OLFML2A, Olfactomedin-like protein 2A in Homo sapiens

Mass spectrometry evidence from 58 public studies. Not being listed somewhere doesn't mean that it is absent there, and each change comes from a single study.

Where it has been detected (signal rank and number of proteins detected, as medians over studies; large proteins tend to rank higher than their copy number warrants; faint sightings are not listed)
* nucleus pulposus [rank 290 of 830 (1 study)]
* NP/inner annulus fibrosus [rank 430 of 990 (1 study)]
* midbrain organoids [rank 1200 of 6300 (1 study)]
* inner annulus fibrosus [rank 480 of 970 (1 study)]
* pelvis bone marrow [rank 1400 of 5500 (1 study)]
* cerebrospinal fluid [rank 840 of 1500 (4 studies, 670 to 1100)]
* vertebra bone marrow [rank 1700 of 5400 (1 study)]
* blood platelets [rank 1500 of 4100 (1 study)]
* MD55A3 cells [rank 2300 of 7700 (1 study)]
* skull bone marrow [rank 1800 of 4300 (1 study)]
* RH36 cells [rank 1900 of 4300 (1 study)]
* neuroepithelial stem cells [rank 1900 of 3200 (1 study)]
* iPSC-derived astrocytes (Homo sapiens with JC polyomavirus) [rank 3300 of 7600 (1 study)]
* SNU-387 cells [rank 3200 of 6300 (2 studies, 2900 to 3600)]
* BT-549 cells [rank 3600 of 7500 (1 study)]
* MelJuSo cells [rank 3500 of 6700 (1 study)]
* iPSC-derived astrocytes [rank 3600 of 6900 (3 studies, 3500 to 4200)]
* myotubes [rank 3000 of 4800 (1 study)]
* pelvis [rank 3600 of 5400 (1 study)]
* vertebra [rank 3900 of 5700 (1 study)]
* DKFZ-BT66 cells [rank 3900 of 5700 (1 study)]
* RC-K8 cells [rank 4700 of 7800 (1 study)]
* N/TERT-1 keratinocytes [rank 4500 of 6900 (1 study)]
* HCT116 cells [rank 4700 of 7400 (1 study)]
* MDA-MB-231 cells [rank 6500 of 9400 (1 study)]
* iPSC-derived cardiomyocytes [rank 7100 of 11000 (1 study)]

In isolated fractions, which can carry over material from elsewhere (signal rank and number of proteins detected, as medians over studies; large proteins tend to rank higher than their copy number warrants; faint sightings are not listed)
* HBEC34-KT cells, culture medium [rank 86 of 5000 (1 study)]
* myotubes, culture medium [rank 170 of 2500 (1 study)]
* PANC-1 cells, culture medium [rank 120 of 1200 (1 study)]
* iPSC-derived astrocytes, culture medium [rank 320 of 3100 (1 study)]
* SUIT-2 cells, culture medium [rank 480 of 1900 (1 study)]
* ASC52telo cells, extracellular vesicles [rank 700 of 3700 (1 study)]
* HNSCC cell lines, culture medium [rank 710 of 3000 (1 study)]
* BxPC-3 cells, culture medium [rank 720 of 2600 (1 study)]
* colorectal cancer cell lines, culture medium [rank 1200 of 4100 (1 study)]

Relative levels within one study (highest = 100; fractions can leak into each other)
* upper aerodigestive tract cancer cell lines 100, autonomic ganglia cancer cell lines 82, central nervous system cancer cell lines 63, urinary tract cancer cells 53, down to haematopoietic and lymphoid cancer cell lines 9
* HCC1937 cells 100, BT-549 cells 79, HCC1569 cells 66, HCC1187 cells 50, down to LCC2 cells 38
* MDA-MB-157 cells 100, SUM149PT cells 18, HCC38 cells 18, MCF7 cells 17, down to HCC1419 cells 9
* SNU-387 cells 100, SNU-182 cells 3, PH5CH hepatocytes 1
* SNU-387 cells 100, SNU-182 cells 3, PH5CH cells 1, PH5CM-LTb1 cells 1, down to PH5CH-LTm cells 1
* NCI-H1975 cells culture medium 100, NCI-H1437 cells culture medium 14, NCI-H23 cells culture medium 9
* fractions of MDA-MB-231 cells: small extracellular vesicles 100, large extracellular vesicles 44, blebbisomes 18, motile vesicles 17

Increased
* human ASC/TERT1 adipose-derived mesenchymal stem cells carrying an empty vector; osteogenic induction for 14 days vs growth medium (day 0), mock control cells: 1.6-fold (n=3)
* human HCC827 lung adenocarcinoma cells; gefitinib-resistant HCC827/GR vs parental HCC827: quantified only in GR resistant (n=3)
* human iPSC-derived cardiomyocytes; day 60 vs day 5 of maturation, wild type: quantified only in WT day 60 flat (n=3)
* human induced pluripotent stem cells differentiated into keratinocytes in culture; day 17 of differentiation vs day 0: 1.7-fold (n=5)
* human induced pluripotent stem cells differentiated into keratinocytes in culture; passage 0 vs day 17 of differentiation: 2-fold (n=5)
* immortalized human KM155C25 skeletal muscle satellite cells; differentiation day 1 (24 h) vs proliferating myoblasts (day -1): 2.1-fold (n=3)
* immortalized human KM155C25 skeletal muscle satellite cells; differentiation day 2 (48 h) vs proliferating myoblasts (day -1): 3.8-fold (n=3)
* immortalized human KM155C25 skeletal muscle satellite cells; differentiation day 3 (72 h) vs proliferating myoblasts (day -1): 3.7-fold (n=3)
* immortalized human KM155C25 skeletal muscle satellite cells; differentiation day 4 (96 h) vs proliferating myoblasts (day -1): 3.1-fold (n=3)
* early-stage non-small cell lung cancer tumours; squamous cell carcinoma vs adenocarcinoma: 1.6-fold (n=32)
* human OCI-Ly8 diffuse large B cell lymphoma cells; EZH2 inhibitor vs DMSO: 1.6-fold (n=4)
* human PANC-1 pancreatic cancer cells; RMC-7977 (24 h) vs DMSO: 2.4-fold (n=3)
* human RD embryonal rhabdomyosarcoma cells; STAU1 knockdown vs control: 3-fold (n=3)

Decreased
* human A549 cells; influenza A virus infection (18 h) vs mock: quantified only in mock (n=3)
* extracellular vesicles isolated from human amniotic fluid; term vs second trimester gestation: 7.6-fold (n=6)
* differentiated polarized monolayers of human ARPE-19 cells; LPS (24 h) vs untreated: 1.4-fold (n=3)
* cerebrospinal fluid from human patients; subarachnoid hemorrhage vs control: 1.8-fold (n=4)
* human neocortex-derived neuroepithelial stem cell cultures; 30 days of differentiation vs undifferentiated stem cells: 4.4-fold (n=3)
* human neocortex-derived neuroepithelial stem cell cultures; 60 days of differentiation vs undifferentiated stem cells: 4.2-fold (n=3)
* human neocortex-derived neuroepithelial stem cell cultures; 90 days of differentiation vs undifferentiated stem cells: 5-fold (n=3)
* human neocortex-derived neuroepithelial stem cell cultures; 120 days of differentiation vs undifferentiated stem cells: 3.4-fold (n=2)
* conditioned medium of human LX-2 hepatic stellate cell line; TGF-β1 vs untreated: 2-fold (n=4)
* human MDA-MB-231 triple-negative breast cancer cells; TR-57 (150 nM, 48 h) vs DMSO vehicle: 2-fold (n=11)
* human MDA-MB-231 breast cancer cells; WEHI-092 (10 µM, 24 h) vs DMSO: 2.1-fold (n=5)
* human MDA-MB-231 breast cancer cells; WEHI-092 (6 h) vs DMSO: 1.6-fold (n=5)
* human MDA-MB-231 breast cancer cells; WEHI-092 (24 h) vs DMSO: 2.1-fold (n=5)
* conditioned medium of immortalized Duchenne muscular dystrophy human myotubes; TGFb1 (20 ng/ml, 5 h) vs untreated, both with control siRNA: 2.2-fold (n=3)
* conditioned medium of immortalized Duchenne muscular dystrophy human myotubes; TGFb1 (20 ng/ml, 5 h) vs untreated, both with SETDB1 knockdown: 2.2-fold (n=3)

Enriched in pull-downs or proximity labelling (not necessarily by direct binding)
* anti-HA pull-downs from human A549 cells constitutively expressing HA-tagged proteins; HA-calnexin pull-down vs HA tag alone, mock-infected: 24-fold (n=4)
* streptavidin pull-downs of newly synthesized extracellular matrix proteins from human NCI-H358 lung carcinoma cell tumoroids; Ac4GalNAz-labelled pull-down vs vehicle (DMSO) pull-down: quantified only in tumoroid Ac4GalNAz (n=4)
* StcE E447D mucin pull-downs from human OVCAR-3 ovarian cancer cell lysate vs human OVCAR-3 ovarian cancer cell lysate; StcE E447D pull-down vs unenriched lysate: 2000-fold (n=3)

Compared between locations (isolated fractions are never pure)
* extracellular vesicles from human MDA-MB-231 breast cancer cells; MoVes vs small EVs: 5.6-fold lower (n=3)